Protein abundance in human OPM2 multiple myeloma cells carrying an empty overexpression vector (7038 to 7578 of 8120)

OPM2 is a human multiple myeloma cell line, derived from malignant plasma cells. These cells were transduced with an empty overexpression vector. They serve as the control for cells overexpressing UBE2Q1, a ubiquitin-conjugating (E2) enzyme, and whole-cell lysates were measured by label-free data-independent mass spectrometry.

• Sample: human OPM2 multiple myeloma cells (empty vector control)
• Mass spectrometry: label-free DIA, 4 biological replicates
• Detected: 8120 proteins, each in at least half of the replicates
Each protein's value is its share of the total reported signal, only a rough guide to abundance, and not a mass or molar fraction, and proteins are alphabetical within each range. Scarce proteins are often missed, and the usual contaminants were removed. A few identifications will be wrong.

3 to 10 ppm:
• ABHD14A
• ABHD6
• ADAP1
• ADAT1
• AKAP12
• ALAS1
• ALKBH1
• ANKRD40
• ANKRD52
• ANXA3
• APPL2
• ARID5B
• ARMC5
• ASB1
• ATRIP
• B3GNT2
• BCAP29
• BRF1
• C5orf24
• C9orf72
• CADPS2
• CBFA2T3
• CDC6
• CEP20
• CERS5
• CFAP45
• CHD6
• CHPT1
• CLCA2
• CNPY4
• CNTNAP1
• COBLL1
• CPEB3
• CPNE8
• CRELD1
• CRTC3
• CRYBG1
• CTPS2
• CYP2U1
• DAG1
• DDX12P
• DEAF1
• DNAJC24
• DOCK11
• DUSP4
• E2F3
• E2F6
• EOLA2
• EPHA10
• EPHB2
• ETS1
• EVI2B
• EXO1
• EXOG
• EZH1
• FAM83D
• FAM83G
• FBXL19
• FBXL6
• FBXO28
• FCHSD1
• GAS6
• GFOD1
• GPANK1
• GPATCH2
• GPRIN1
• GTF3A
• HDAC10
• HEATR6
• HIVEP2
• HLA-DMA
• HLA-DMB
• HRC
• HYLS1
• ICA1
• ID1
• IFT20
• IL17RA
• IPMK
• IRF5
• ITPRIP
• JOSD1
• JPH1
• KDM7A
• KIAA1191
• KIFBP
• KLF12
• KLHDC3
• KLHL11
• LAMA5
• LATS1
• LCMT2
• LCORL
• LRIG1
• LRRC14
• LRRC8A
• MAGEA10
• MAP10
• MAPDA
• MDFIC
• MLLT10
• MLLT11
• MLYCD
• MPP7
• MRM2
• MROH1
• MT-ND2
• MTFMT
• MYO1G
• MYO5C
• NAGPA
• NME4
• NOS1AP
• NPHP4
• NTAQ1
• NUGGC
• OGFOD3
• PARD6A
• PDE4A
• PENK
• PER1
• PEX26
• PIK3CG
• PLPP6
• PLXNA1
• POLQ
• PPDPF
• PRELID3B
• PREX1
• PTCD2
• PTP4A3
• Q9UF83 – Uncharacterized protein DKFZp434B061
• R3HDM2
• RBL1
• REEP3
• RELL1
• RFX3
• RFX7
• RHOH
• RIPOR1
• RLIM
• RNF13
• RPUSD4
• RSAD1
• RTN4R
• RUSC1
• SAPCD2
• SDR39U1
• SENP5
• SEPTIN1
• SEPTIN10
• SERPINA10
• SIK2
• SKIL
• SLC17A5
• SLC29A2
• SLC2A3
• SLC5A6
• SNAP47
• SNRNP35
• SNX19
• SOHLH1
• SPINT2
• ST3GAL6
• STARD3
• STARD4
• STARD5
• STK16
• STX2
• SV2A
• TATDN2
• TBC1D7
• THAP4
• TLN2
• TM7SF2
• TMEM161B
• TMEM237
• TMEM87B
• TNFRSF1B
• TPGS1
• TPM2
• TPST2
• TRAF1
• TRAPPC14
• TRMU
• TTPAL
• TUSC2
• UGCG
• UNC93B1
• USP1
• USP31
• VAV3
• VCF1
• WDFY3
• ZBTB44
• ZC3H10
• ZDBF2
• ZDHHC17
• ZFYVE26
• ZMAT3
• ZNF276
• ZNF316
• ZNF507
• ZNF672

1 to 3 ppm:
• AASDH
• ABCC10
• ACAD11
• ACE2
• ADAM22
• ADCK1
• ADCY6
• ADGRG1
• ADNP2
• AFG1L
• AHDC1
• AKT3
• ALG12
• ALS2
• AMER1
• ANGPTL3
• ANK2
• ANKHD1-EIF4EBP3
• ANKS1B
• AP1AR
• AP1S3
• ATRN
• ATXN7L3
• B3GALT6
• B4GALT7
• BACH2
• BCL11A
• BIN3
• BLTP2
• BLZF1
• BRWD3
• C2CD3
• C9orf50
• CA13
• CAPG
• CASP8AP2
• CASTOR2
• CBX6
• CCDC88B
• CCDC92
• CCNT2
• CDC7
• CDKN2B
• CDNF
• CEP83
• CFI
• CGN
• CITED2
• CLCN2
• CLK1
• COL18A1
• COX16
• COX18
• CTNNAL1
• CTNNBIP1
• CTNND1
• DAPK3
• DCAF5
• DCUN1D4
• DDO
• DENND5B
• DFFB
• DHRS3
• DHX32
• DIPK1A
• DKK3
• DMTF1
• DNAJC30
• DSP
• DTWD1
• DYNC2H1
• EEIG2
• EGFR
• EPC2
• EPHA4
• ERCC8
• ERICH3
• EXTL2
• FAM110A
• FAM171A1
• FAM234A
• FAM234B
• FAN1
• FANCG
• FAT4
• FBLIM1
• FMN1
• FN1
• FOXJ2
• FOXP2
• FRY
• FSD1L
• FXN
• FYN
• GALC
• GALNT4
• GANC
• GDE1
• GLRX2
• GNG10
• GOLGA1
• GPC6
• GPX7
• GZF1
• H1-0
• HAL
• HASPIN
• HEATR5A
• HMGCR
• HMGN3
• HMGXB3
• HROB
• IFI27L2
• IFT74
• IKZF2
• INAVA
• INHBE
• INPP1
• INVS
• ITFG2
• JRK
• KAT2B
• KCTD16
• KCTD21
• KICS2
• KIF1C
• KLHL20
• KLHL24
• KLHL42
• KLHL8
• KSR1
• LGALS7
• LIMK1
• LIMK2
• LRFN1
• LRP1
• LRP10
• LRRC14B
• LRRC42
• LRRC8C
• LTBP1
• LYSMD2
• MAGEA12
• MALSU1
• MAP1A
• MAP2
• MAPK4
• MARCHF7
• MEIS2
• MET
• METAP1D
• MIIP
• MLXIP
• MMADHC
• MPP2
• MR1
• MRNIP
• MSANTD4
• MSH5
• MTCL2
• MTERF4
• MTFR2
• MTRF1
• MTRF1L
• MTURN
• MYC
• NAB1
• NAP1L5
• NAPB
• NCOA1
• NEK2
• NHERF2
• NLRC5
• NOTCH1
• NPEPL1
• NRP2
• NSUN3
• NUDT7
• PACC1
• PARP16
• PCGF5
• PCMTD2
• PDLIM2
• PEAK1
• PIGN
• PLA2G12A
• PLEKHA8
• PLEKHG4
• PLXDC2
• PLXNA2
• PMS2CL
• POC1A
• POLM
• POU2F3
• PPM1D
• PPP1R12B
• PPP1R15B
• PPP4R4
• PPTC7
• PRAG1
• PRKCE
• PROSER3
• PRR15
• PRSS21
• PSEN2
• PTGR2
• PTPRE
• PTPRM
• QNG1
• QSOX1
• R3HCC1L
• RAB40C
• RAC3
• RAP2A
• RAPH1
• RASSF6
• RBM18
• RBSN
• RGS20
• RILPL2
• RPL22L1
• RPP25
• RPS6KC1
• RRAD
• RSPRY1
• RTN4RL2
• RWDD2B
• RXRA
• SAMD4A
• SAP30L
• SBF2
• SDCCAG8
• SEMA3A
• SERPINB5
• SETDB2
• SGO1
• SH2D4A
• SIAH1
• SIX4
• SLC25A16
• SLC25A30
• SLC25A36
• SLC25A42
• SLC26A2
• SLC29A1
• SLC2A13
• SLC5A3
• SLX4IP
• SMARCA1
• SMPD1
• SMUG1
• SMYD4
• SNAPC3
• SNX13
• SNX25
• SORT1
• SP140L
• SPATA2L
• SPIRE1
• SRC
• SSH1
• SSR2
• STK25
• STN1
• STX11
• SULF2
• SULT1A1
• SUOX
• TAB3
• TADA2A
• TCF4
• TECPR2
• TECTA
• TET1
• THUMPD2
• TIMM17A
• TIMP2
• TINF2
• TLCD1
• TLE4
• TMEM44
• TMEM59
• TMEM63B
• TMPPE
• TNK2
• TOB2
• TOPORS
• TP53I3
• TRANK1
• TRIM14
• TRIM47
• TSPAN13
• TSPAN14
• TSPAN9
• TTC14
• TTC17
• TTC7B
• TULP3
• TXNDC16
• TYSND1
• UBXN8
• UCP2
• USP30
• USP46
• USP9Y
• VCPKMT
• VDR
• VWA5A
• WDR47
• WLS
• WNT5B
• WWC2
• XIRP1
• XXYLT1
• YAE1
• ZBTB3
• ZBTB34
• ZBTB9
• ZCCHC10
• ZDHHC20
• ZDHHC21
• ZER1
• ZFYVE21
• ZFYVE27
• ZKSCAN8
• ZNF101
• ZNF121
• ZNF410
• ZNF48
• ZNF511
• ZNF518A
• ZNF580
• ZNF689
• ZNF691
• ZNHIT1
• ZNRF1
• ZXDC